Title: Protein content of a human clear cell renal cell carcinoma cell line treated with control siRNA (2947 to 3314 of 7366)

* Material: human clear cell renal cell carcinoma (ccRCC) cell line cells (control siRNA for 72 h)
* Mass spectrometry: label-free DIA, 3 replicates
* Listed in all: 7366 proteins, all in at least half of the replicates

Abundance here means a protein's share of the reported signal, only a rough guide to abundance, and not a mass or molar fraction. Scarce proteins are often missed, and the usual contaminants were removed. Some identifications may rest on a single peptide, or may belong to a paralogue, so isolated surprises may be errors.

* Pleiotropic regulator 1 (PLRG1) [31 ppm]
* Protein RUFY3 (RUFY3/RUFY2/RUFY1) [31 ppm]
* Dedicator of cytokinesis protein 7 (DOCK7) [31 ppm]
* Queuine tRNA-ribosyltransferase accessory subunit 2 (QTRT2) [31 ppm]
* Hepatoma-derived growth factor-related protein 3 (HDGFL3) [31 ppm]
* Endoplasmic reticulum-Golgi intermediate compartment protein 3 (ERGIC3) [31 ppm]
* Periodic tryptophan protein 1 homolog (PWP1) [31 ppm]
* Renin receptor (ATP6AP2) [31 ppm]
* Coiled-coil domain-containing protein 9 (CCDC9) [31 ppm]
* Signal transducer and activator of transcription 3 (STAT3) [31 ppm]
* Pre-mRNA-splicing factor 38B (PRPF38B) [31 ppm]
* Synaptogyrin-1 (SYNGR1) [31 ppm]
* Ataxin-7-like protein 3B (ATXN7L3B) [31 ppm]
* Small ribosomal subunit protein uS10m (MRPS10) [31 ppm]
* Coiled-coil and C2 domain-containing protein 1A (CC2D1A) [31 ppm]
* CCR4-NOT transcription complex subunit 9 (CNOT9) [31 ppm]
* FUN14 domain-containing protein 2 (FUNDC2) [31 ppm]
* POU domain, class 2, transcription factor 2 (POU2F2/POU2F1) [31 ppm]
* Pachytene checkpoint protein 2 homolog (TRIP13) [31 ppm]
* ATP-dependent RNA helicase DHX29 (DHX29) [31 ppm]
* ELAV-like protein 4 (ELAVL4/ELAVL2/ELAVL1) [31 ppm]
* Eukaryotic peptide chain release factor GTP-binding subunit ERF3B (GSPT2) [31 ppm]
* Rho guanine nucleotide exchange factor 7 (ARHGEF7) [31 ppm]
* TATA-binding protein-associated factor 2N (TAF15) [31 ppm]
* Metalloendopeptidase OMA1, mitochondrial (OMA1) [31 ppm]
* Dual specificity protein phosphatase 12 (DUSP12) [31 ppm]
* Nucleolar protein 9 (NOP9) [31 ppm]
* Methionine--tRNA ligase, mitochondrial (MARS2) [31 ppm]
* Small ribosomal subunit protein mS35 (MRPS35) [31 ppm]
* Solute carrier family 12 member 6 (SLC12A6/SLC12A4) [31 ppm]
* Sorting nexin-15 (SNX15) [30 ppm]
* Transforming growth factor beta-1 proprotein (TGFB1) [30 ppm]
* Nuclear cap-binding protein subunit 2 (NCBP2) [30 ppm]
* Influenza virus NS1A-binding protein (IVNS1ABP) [30 ppm]
* Ribosome-releasing factor 2, mitochondrial (GFM2) [30 ppm]
* Ganglioside-induced differentiation-associated protein 2 (GDAP2) [30 ppm]
* Zinc finger CCCH domain-containing protein 7B (ZC3H7B) [30 ppm]
* Major facilitator superfamily domain-containing protein 10 (MFSD10) [30 ppm]
* THO complex subunit 5 (THOC5) [30 ppm]
* Sestrin-2 (SESN2) [30 ppm]
* Protein phosphatase inhibitor 2 (PPP1R2) [30 ppm]
* Protein KRI1 homolog (KRI1) [30 ppm]
* Geranylgeranyl transferase type-1 subunit beta (PGGT1B) [30 ppm]
* Protein canopy homolog 3 (CNPY3) [30 ppm]
* Guanine nucleotide-binding protein-like 3-like protein (GNL3L) [30 ppm]
* Deoxyhypusine hydroxylase (DOHH) [30 ppm]
* Deoxyhypusine synthase (DHPS) [30 ppm]
* Kinesin-like protein KIF13A (KIF13A) [30 ppm]
* Complement decay-accelerating factor (CD55) [30 ppm]
* Ras-related protein Rab-9A (RAB9A) [30 ppm]
* Lysosomal alpha-mannosidase (MAN2B1) [30 ppm]
* Prolow-density lipoprotein receptor-related protein 1 (LRP1) [30 ppm]
* (E3-independent) E2 ubiquitin-conjugating enzyme (UBE2O) [30 ppm]
* Misshapen-like kinase 1 (MINK1) [30 ppm]
* Immediate early response 3-interacting protein 1 (IER3IP1) [30 ppm]
* Epsin-1 (EPN1) [30 ppm]
* Phosphatidylinositol 3,4,5-trisphosphate 5-phosphatase 2 (INPPL1) [30 ppm]
* Nucleolar pre-ribosomal-associated protein 1 (URB1) [30 ppm]
* Oxysterol-binding protein-related protein 9 (OSBPL9) [30 ppm]
* Peroxiredoxin-like 2A (PRXL2A) [30 ppm]
* Nuclear pore membrane glycoprotein 210 (NUP210) [30 ppm]
* Protein phosphatase 1 regulatory subunit 21 (PPP1R21) [30 ppm]
* Mitochondrial antiviral-signaling protein (MAVS) [30 ppm]
* Protein argonaute-3 (AGO3/AGO2/AGO1) [30 ppm]
* Peroxidasin homolog (PXDN) [30 ppm]
* YTH domain-containing family protein 1 (YTHDF1) [30 ppm]
* Large ribosomal subunit protein bL34m (MRPL34) [30 ppm]
* Actin-like protein 6A (ACTL6A) [30 ppm]
* Coiled-coil domain-containing protein 18 (CCDC18) [30 ppm]
* Protein O-GlcNAcase (OGA) [30 ppm]
* tRNA N(3)-cytidine methyltransferase METTL2B (METTL2B) [30 ppm]
* Diphthine methyl ester synthase (DPH5) [30 ppm]
* Osteopetrosis-associated transmembrane protein 1 (OSTM1) [30 ppm]
* Intermembrane lipid transfer protein VPS13C (VPS13C) [30 ppm]
* Adenylate kinase 4, mitochondrial (AK4) [30 ppm]
* DNA-directed RNA polymerase I subunit RPA43 (POLR1F) [30 ppm]
* Sorting nexin-9 (SNX9) [30 ppm]
* Coilin (COIL) [30 ppm]
* BRI3-binding protein (BRI3BP) [30 ppm]
* Ribosomal oxygenase 1 (RIOX1) [30 ppm]
* Golgi membrane protein 1 (GOLM1) [30 ppm]
* MRN complex-interacting protein (MRNIP) [30 ppm]
* Zinc finger CCCH domain-containing protein 11A (ZC3H11A) [30 ppm]
* Autophagy-related protein 9A (ATG9A) [30 ppm]
* Polynucleotide 5'-hydroxyl-kinase NOL9 (NOL9) [30 ppm]
* Protein disulfide isomerase CRELD2 (CRELD2) [30 ppm]
* Cytosolic purine 5'-nucleotidase (NT5C2) [30 ppm]
* Zinc finger protein 593 (ZNF593) [30 ppm]
* COUP transcription factor 2 (NR2F2) [30 ppm]
* Ubiquitin carboxyl-terminal hydrolase 15 (USP15) [30 ppm]
* Fibronectin type-III domain-containing protein 3A (FNDC3A) [30 ppm]
* Ras-related protein R-Ras2 (RRAS2) [29 ppm]
* Apoptosis-associated speck-like protein containing a CARD (PYCARD) [29 ppm]
* Chromatin modification-related protein MEAF6 (MEAF6) [29 ppm]
* Etoposide-induced protein 2.4 homolog (EI24) [29 ppm]
* Exosome complex component RRP43 (EXOSC8) [29 ppm]
* tRNA (guanine(37)-N(1))-methyltransferase (TRMT5) [29 ppm]
* Microtubule-associated serine/threonine-protein kinase 3 (MAST3/RPS6KA3/RPS6KA1/…) [29 ppm]
* Patatin-like phospholipase domain-containing protein 6 (PNPLA6) [29 ppm]
* Rabankyrin-5 (ANKFY1) [29 ppm]
* WD repeat domain phosphoinositide-interacting protein 3 (WDR45B) [29 ppm]
* A-kinase anchor protein 8-like (AKAP8L) [29 ppm]
* Putative WAS protein family homolog 3 (WASH3P/WASH2P) [29 ppm]
* Serine/threonine-protein phosphatase 1 regulatory subunit 10 (PPP1R10) [29 ppm]
* Large ribosomal subunit protein mL44 (MRPL44) [29 ppm]
* Inverted formin-2 (INF2) [29 ppm]
* Nectin-2 (NECTIN2) [29 ppm]
* Phosphoribosyl pyrophosphate synthase-associated protein 1 (PRPSAP1) [29 ppm]
* 5'-nucleotidase domain-containing protein 3 (NT5DC3) [29 ppm]
* SLC35A4 upstream open reading frame protein (SLC35A4) [29 ppm]
* Cyclin-dependent kinase 17 (CDK17) [29 ppm]
* Retinol dehydrogenase 14 (RDH14) [29 ppm]
* Pre-rRNA-processing protein TSR2 homolog (TSR2) [29 ppm]
* Regulation of nuclear pre-mRNA domain-containing protein 1A (RPRD1A) [29 ppm]
* Activator of basal transcription 1 (ABT1) [29 ppm]
* Ras-related protein Rab-3D (RAB3D/RAB3A) [29 ppm]
* Exosome complex component RRP42 (EXOSC7) [29 ppm]
* Ragulator complex protein LAMTOR4 (LAMTOR4) [29 ppm]
* Protein HTATIP2 (HTATIP2) [29 ppm]
* Exocyst complex component 4 (EXOC4) [29 ppm]
* Neuron navigator 2 (NAV2) [29 ppm]
* LIM and senescent cell antigen-like-containing domain protein 3 (LIMS3/LIMS4) [29 ppm]
* Cysteine-rich and transmembrane domain-containing protein 1 (CYSTM1) [29 ppm]
* Condensin complex subunit 2 (NCAPH) [29 ppm]
* Mediator of RNA polymerase II transcription subunit 24 (MED24) [29 ppm]
* GPI-anchor transamidase component PIGS (PIGS) [29 ppm]
* Striatin-4 (STRN4) [29 ppm]
* Putative E3 ubiquitin-protein ligase UBR7 (UBR7) [29 ppm]
* Syntaxin-4 (STX4) [29 ppm]
* Testis-specific Y-encoded protein 2 (TSPY2/TSPY3/TSPY4/…) [29 ppm]
* Coiled-coil domain-containing protein 12 (CCDC12) [29 ppm]
* F-actin-uncapping protein LRRC16A (CARMIL1) [29 ppm]
* Neuropilin-1 (NRP1) [29 ppm]
* RING finger protein 214 (RNF214) [29 ppm]
* Ribosomal protein S6 kinase alpha-3 (RPS6KA3/RPS6KA1) [29 ppm]
* Small ribosomal subunit protein uS9m (MRPS9) [29 ppm]
* HCLS1-associated protein X-1 (HAX1) [29 ppm]
* Vacuolar protein sorting-associated protein 16 homolog (VPS16) [29 ppm]
* RNA polymerase II-associated protein 3 (RPAP3) [29 ppm]
* RUN and FYVE domain-containing protein 1 (RUFY1) [29 ppm]
* Endoglin (ENG) [28 ppm]
* Arfaptin-1 (ARFIP1) [28 ppm]
* Unconventional myosin-Id (MYO1D) [28 ppm]
* Ras-related GTP-binding protein C (RRAGC) [28 ppm]
* Engulfment and cell motility protein 2 (ELMO2) [28 ppm]
* DNA-directed RNA polymerase III subunit RPC1 (POLR3A/POLR1A) [28 ppm]
* Tyrosyl-DNA phosphodiesterase 1 (TDP1) [28 ppm]
* Diphosphoinositol polyphosphate phosphohydrolase 1 (NUDT3) [28 ppm]
* Protein NOXP20 (FAM114A1) [28 ppm]
* Insulin-like growth factor-binding protein 7 (IGFBP7) [28 ppm]
* Peptidylprolyl isomerase domain and WD repeat-containing protein 1 (PPWD1) [28 ppm]
* Protein numb homolog (NUMB) [28 ppm]
* Osteoclast-stimulating factor 1 (OSTF1) [28 ppm]
* Cilia- and flagella-associated protein 298 (CFAP298) [28 ppm]
* Malonyl-CoA-acyl carrier protein transacylase, mitochondrial (MCAT) [28 ppm]
* Dynamin-3 (DNM3) [28 ppm]
* Tumor necrosis factor receptor superfamily member 6 (FAS) [28 ppm]
* Elongin BC and Polycomb repressive complex 2-associated protein (EPOP/TCIRG1) [28 ppm]
* Lethal(2) giant larvae protein homolog 1 (LLGL1) [28 ppm]
* Dynamin-like GTPase OPA1, mitochondrial (OPA1) [28 ppm]
* Tight junction protein 2 (TJP2) [28 ppm]
* Casein kinase I isoform delta (CSNK1D) [28 ppm]
* Syndecan-1 (SDC1) [28 ppm]
* Geranylgeranyl transferase type-2 subunit beta (RABGGTB) [28 ppm]
* Vacuolar protein sorting-associated protein 52 homolog (VPS52) [28 ppm]
* Solute carrier family 2, facilitated glucose transporter member 3 (SLC2A3) [28 ppm]
* Lysyl oxidase homolog 2 (LOXL2) [28 ppm]
* Phosducin-like protein 3 (PDCL3) [28 ppm]
* Aspartyl/asparaginyl beta-hydroxylase (ASPH) [28 ppm]
* Chromodomain Y-like protein (CDYL) [28 ppm]
* Reticulocalbin-2 (RCN2) [28 ppm]
* 2-(3-amino-3-carboxypropyl)histidine synthase subunit 2 (DPH2) [28 ppm]
* Protein sel-1 homolog 1 (SEL1L) [28 ppm]
* Fibronectin (FN1) [28 ppm]
* Lysocardiolipin acyltransferase 1 (LCLAT1) [28 ppm]
* Ubiquitin-associated and SH3 domain-containing protein A (UBASH3A) [28 ppm]
* Elongator complex protein 2 (ELP2) [28 ppm]
* Protein THEM6 (THEM6) [28 ppm]
* CREB-regulated transcription coactivator 1 (CRTC1) [28 ppm]
* Tumor necrosis factor receptor superfamily member 12A (TNFRSF12A) [28 ppm]
* Cdc42 effector protein 2 (CDC42EP2) [28 ppm]
* Integrator complex subunit 13 (INTS13) [28 ppm]
* Ferroptosis suppressor protein 1 (AIFM2) [28 ppm]
* Thyroid receptor-interacting protein 11 (TRIP11) [28 ppm]
* Succinate dehydrogenase [ubiquinone] iron-sulfur subunit, mitochondrial (SDHB) [28 ppm]
* SH3 domain-binding protein 4 (SH3BP4) [28 ppm]
* Integrin alpha-V (ITGAV) [28 ppm]
* Transmembrane 7 superfamily member 3 (TM7SF3) [28 ppm]
* Metal cation symporter ZIP14 (SLC39A14) [28 ppm]
* Small ribosomal subunit protein bS21m (MRPS21) [28 ppm]
* Disabled homolog 2 (DAB2) [28 ppm]
* Pumilio homolog 1 (PUM1) [28 ppm]
* Oxysterol-binding protein-related protein 3 (OSBPL3) [27 ppm]
* RNA-binding protein 26 (RBM26) [27 ppm]
* Unconventional myosin-Va (MYO5A) [27 ppm]
* ORM1-like protein 2 (ORMDL2/ORMDL3/ORMDL1) [27 ppm]
* Cleavage stimulation factor subunit 3 (CSTF3) [27 ppm]
* INO80 complex subunit E (INO80E) [27 ppm]
* m7GpppX diphosphatase (DCPS) [27 ppm]
* Creatine kinase B-type (CKB) [27 ppm]
* Ribosome quality control complex subunit TCF25 (TCF25) [27 ppm]
* Small ribosomal subunit protein mS40 (MRPS18B) [27 ppm]
* U8 snoRNA-decapping enzyme (NUDT16) [27 ppm]
* Putative ATP-dependent RNA helicase DHX57 (DHX57) [27 ppm]
* ESF1 homolog (ESF1) [27 ppm]
* Anillin (ANLN) [27 ppm]
* Ankyrin repeat domain-containing protein SOWAHC (SOWAHC) [27 ppm]
* 1,4-alpha-glucan-branching enzyme (GBE1) [27 ppm]
* Synaptojanin-2-binding protein (SYNJ2BP) [27 ppm]
* Coiled-coil and C2 domain-containing protein 1B (CC2D1B) [27 ppm]
* GTPase-activating protein and VPS9 domain-containing protein 1 (GAPVD1) [27 ppm]
* Beta-actin-like protein 2 (ACTBL2) [27 ppm]
* Antiviral innate immune response effector IFIT1 (IFIT1) [27 ppm]
* Optic atrophy 3 protein (OPA3) [27 ppm]
* Ketosamine-3-kinase (FN3KRP) [27 ppm]
* RNA-binding protein 7 (RBM7) [27 ppm]
* E3 ubiquitin-protein ligase TRIM21 (TRIM21) [27 ppm]
* Large ribosomal subunit protein uL14m (MRPL14) [27 ppm]
* Cytokine-like nuclear factor N-PAC (GLYR1) [27 ppm]
* E3 ubiquitin-protein ligase HECTD3 (HECTD3) [27 ppm]
* Nitric oxide-associated protein 1 (NOA1) [27 ppm]
* Dolichyl-phosphate beta-glucosyltransferase (ALG5) [27 ppm]
* Secretory carrier-associated membrane protein 4 (SCAMP4) [27 ppm]
* SH2 domain-containing protein 4A (SH2D4A) [27 ppm]
* RNA 3'-terminal phosphate cyclase-like protein (RCL1) [27 ppm]
* Ubiquitin conjugation factor E4 B (UBE4B) [27 ppm]
* Protein kinase C alpha type (PRKCA) [27 ppm]
* Leucine zipper transcription factor-like protein 1 (LZTFL1) [27 ppm]
* Anion exchange protein 2 (SLC4A2) [27 ppm]
* Sterile alpha motif domain-containing protein 9 (SAMD9) [27 ppm]
* Phosphatidylinositol transfer protein alpha isoform (PITPNA) [27 ppm]
* CKLF-like MARVEL transmembrane domain-containing protein 3 (CMTM3) [27 ppm]
* Methylmalonyl-CoA mutase, mitochondrial (MMUT) [27 ppm]
* Rab-like protein 3 (RABL3) [27 ppm]
* Diacylglycerol kinase alpha (DGKA) [27 ppm]
* BRISC complex subunit Abraxas 2 (ABRAXAS2) [27 ppm]
* Myosin-14 (MYH14) [27 ppm]
* rRNA-processing protein FCF1 homolog (FCF1) [27 ppm]
* Gem-associated protein 6 (GEMIN6) [27 ppm]
* Protein BUD31 homolog (BUD31) [27 ppm]
* Plasma alpha-L-fucosidase (FUCA2) [27 ppm]
* Cytochrome b-c1 complex subunit 9 (UQCR10) [27 ppm]
* Phosphatidylinositol 5-phosphate 4-kinase type-2 gamma (PIP4K2C) [27 ppm]
* Ubiquitin-conjugating enzyme E2 T (UBE2T) [27 ppm]
* Protein YIPF5 (YIPF5) [27 ppm]
* Methylcrotonoyl-CoA carboxylase beta chain, mitochondrial (MCCC2) [27 ppm]
* Activity-dependent neuroprotector homeobox protein (ADNP) [27 ppm]
* Unconventional myosin-VI (MYO6) [27 ppm]
* Chromosome alignment-maintaining phosphoprotein 1 (CHAMP1) [27 ppm]
* Zinc finger protein 579 (ZNF579) [27 ppm]
* Sorting nexin-8 (SNX8) [27 ppm]
* 2-aminoethanethiol dioxygenase (ADO) [27 ppm]
* E3 ubiquitin-protein ligase Itchy homolog (ITCH/NEDD4L) [26 ppm]
* CXADR-like membrane protein (CLMP) [26 ppm]
* Ubiquitin-conjugating enzyme E2 C (UBE2C) [26 ppm]
* Programmed cell death protein 2-like (PDCD2L) [26 ppm]
* Endoplasmic reticulum aminopeptidase 1 (ERAP1) [26 ppm]
* mRNA decay activator protein ZFP36L1 (ZFP36L1) [26 ppm]
* Transcriptional regulator ATRX (ATRX) [26 ppm]
* Multiple coagulation factor deficiency protein 2 (MCFD2) [26 ppm]
* Serine/threonine-protein phosphatase 4 regulatory subunit 3A (PPP4R3A) [26 ppm]
* Polyribonucleotide 5'-hydroxyl-kinase Clp1 (CLP1) [26 ppm]
* Trafficking protein particle complex subunit 5 (TRAPPC5) [26 ppm]
* EKC/KEOPS complex subunit TP53RK (TP53RK) [26 ppm]
* Proline-rich protein 9 (PRR9) [26 ppm]
* E3 ubiquitin-protein ligase RNF31 (RNF31) [26 ppm]
* Ubiquitin-protein ligase E3A (UBE3A) [26 ppm]
* Double-strand break repair protein MRE11 (MRE11) [26 ppm]
* ADP-ribosylation factor GTPase-activating protein 2 (ARFGAP2) [26 ppm]
* Syntaxin-3 (STX3) [26 ppm]
* Transportin-3 (TNPO3) [26 ppm]
* Intersectin-2 (ITSN2) [26 ppm]
* VIP36-like protein (LMAN2L) [26 ppm]
* Epidermal growth factor receptor kinase substrate 8 (EPS8) [26 ppm]
* Vesicle-associated membrane protein 8 (VAMP8) [26 ppm]
* Protein spinster homolog 1 (SPNS1) [26 ppm]
* Deaminated glutathione amidase (NIT1) [26 ppm]
* Peroxisomal acyl-coenzyme A oxidase 1 (ACOX1) [26 ppm]
* Signal recognition particle 19 kDa protein (SRP19) [26 ppm]
* La-related protein 7 (LARP7) [26 ppm]
* Mitochondrial import inner membrane translocase subunit Tim10 B (TIMM10B) [26 ppm]
* SR-related and CTD-associated factor 4 (SCAF4) [26 ppm]
* Chondroitin sulfate synthase 2 (CHPF) [26 ppm]
* Glycerophosphodiester phosphodiesterase 1 (GDE1) [26 ppm]
* Asparaginyl-tRNA synthetase (NARS2) [26 ppm]
* YTH domain-containing family protein 2 (YTHDF2) [26 ppm]
* Rho GTPase-activating protein SYDE1 (SYDE1) [26 ppm]
* Protein arginine N-methyltransferase 7 (PRMT7) [26 ppm]
* Phosphatidylinositol 5-phosphate 4-kinase type-2 alpha (PIP4K2A) [26 ppm]
* Syntaxin-10 (STX10) [26 ppm]
* NADH dehydrogenase [ubiquinone] 1 beta subcomplex subunit 9 (NDUFB9) [26 ppm]
* Target of Myb1 membrane trafficking protein (TOM1) [26 ppm]
* Histone deacetylase 2 (HDAC2) [26 ppm]
* Carnitine O-palmitoyltransferase 2, mitochondrial (CPT2) [26 ppm]
* Neurogenic locus notch homolog protein 2 (NOTCH2) [26 ppm]
* Annexin A13 (ANXA13/ANXA11) [26 ppm]
* Nuclear factor NF-kappa-B p105 subunit (NFKB1) [26 ppm]
* Melanoma inhibitory activity protein 2 (MIA2) [26 ppm]
* Large ribosomal subunit protein mL48 (MRPL48) [26 ppm]
* Large ribosomal subunit protein bL28m (MRPL28) [26 ppm]
* Protein mono-ADP-ribosyltransferase PARP4 (PARP4) [26 ppm]
* Double-strand-break repair protein rad21 homolog (RAD21) [26 ppm]
* Serine/threonine-protein phosphatase 2A 56 kDa regulatory subunit epsilon isoform (PPP2R5E) [26 ppm]
* Protein mono-ADP-ribosyltransferase PARP14 (PARP14) [26 ppm]
* Translocating chain-associated membrane protein 1 (TRAM1) [26 ppm]
* Surfeit locus protein 1 (SURF1) [26 ppm]
* ATP-binding cassette sub-family F member 3 (ABCF3) [26 ppm]
* Transmembrane protein 126A (TMEM126A) [26 ppm]
* Zinc finger protein 428 (ZNF428) [26 ppm]
* TraB domain-containing protein (TRABD) [26 ppm]
* Interferon regulatory factor 3 (IRF3) [26 ppm]
* DNA ligase 3 (LIG3) [26 ppm]
* WD repeat-containing protein 11 (WDR11) [26 ppm]
* Transducin beta-like protein 2 (TBL2) [26 ppm]
* Nucleoside diphosphate kinase homolog 7 (NME7) [26 ppm]
* Rho GTPase-activating protein 17 (ARHGAP17) [25 ppm]
* Transmembrane protein 106B (TMEM106B) [25 ppm]
* Calcium-transporting ATPase type 2C member 1 (ATP2C1) [25 ppm]
* Serglycin (SRGN) [25 ppm]
* Gamma-aminobutyric acid receptor-associated protein (GABARAP) [25 ppm]
* Histidine--tRNA ligase, mitochondrial (HARS2) [25 ppm]
* Ras-related protein Ral-B (RALB) [25 ppm]
* CLIP-associating protein 1 (CLASP1) [25 ppm]
* Splicing regulatory glutamine/lysine-rich protein 1 (SREK1) [25 ppm]
* Translation initiation factor eIF2B subunit beta (EIF2B2) [25 ppm]
* Mitochondrial disaggregase (CLPB) [25 ppm]
* Small ribosomal subunit protein uS3m (MRPS24) [25 ppm]
* Target of EGR1 protein 1 (TOE1) [25 ppm]
* Cell cycle control protein 50A (TMEM30A) [25 ppm]
* Replication factor C subunit 3 (RFC3) [25 ppm]
* tRNA (uracil-5-)-methyltransferase homolog A (TRMT2A) [25 ppm]
* PIH1 domain-containing protein 1 (PIH1D1) [25 ppm]
* Cystathionine gamma-lyase (CTH) [25 ppm]
* Microtubule-associated protein 1 light chain 3 beta 2 (MAP1LC3B2/MAP1LC3B) [25 ppm]
* PTB domain-containing engulfment adapter protein 1 (GULP1) [25 ppm]
* Regulator of microtubule dynamics protein 3 (RMDN3) [25 ppm]
* DNA-directed RNA polymerase, mitochondrial (POLRMT) [25 ppm]
* Sulfhydryl oxidase 1 (QSOX1) [25 ppm]
* Pseudouridylate synthase TRUB1 (TRUB1) [25 ppm]
* ATP-dependent RNA helicase DDX19B (DDX19B) [25 ppm]
* DNA mismatch repair protein Mlh1 (MLH1) [25 ppm]
* Syntaxin-binding protein 3 (STXBP3) [25 ppm]
* Monocarboxylate transporter 8 (SLC16A2) [25 ppm]
* Eukaryotic translation initiation factor 4E type 2 (EIF4E2) [25 ppm]
* Serine/threonine-protein phosphatase 6 regulatory ankyrin repeat subunit A (ANKRD28) [25 ppm]
* BolA-like protein 3 (BOLA3) [25 ppm]
* Protein Red (IK) [25 ppm]
* ADP-ribosylation factor GTPase-activating protein 3 (ARFGAP3) [25 ppm]
* MRG/MORF4L-binding protein (MRGBP) [25 ppm]
* Poly(A) polymerase alpha (PAPOLA) [25 ppm]
* C2 domain-containing protein 5 (C2CD5) [25 ppm]
* G patch domain-containing protein 4 (GPATCH4) [25 ppm]
* Spartin (SPART) [25 ppm]
* U3 small nucleolar RNA-associated protein 6 homolog (UTP6) [25 ppm]
* Protein C-mannosyl-transferase DPY19L1 (DPY19L1) [25 ppm]
* TOX high mobility group box family member 4 (TOX4) [25 ppm]
* DNA-directed RNA polymerase I subunit RPA49 (POLR1E) [25 ppm]
* Mitofusin-2 (MFN2) [25 ppm]
* Small ribosomal subunit protein uS14m (MRPS14) [25 ppm]
* Pterin-4-alpha-carbinolamine dehydratase 2 (PCBD2) [25 ppm]
* Ribonucleases P/MRP protein subunit POP1 (POP1) [25 ppm]
* Golgi phosphoprotein 3 (GOLPH3) [25 ppm]
* Histone H1.2 (H1-2) [25 ppm]
* Endonuclease domain-containing 1 protein (ENDOD1) [25 ppm]
* DNA-directed RNA polymerase II subunit RPB4 (POLR2D) [25 ppm]
* Transcription initiation factor IIB (GTF2B) [25 ppm]
* Phosphomevalonate kinase (PMVK) [25 ppm]
* Acyl carrier protein, mitochondrial (NDUFAB1) [25 ppm]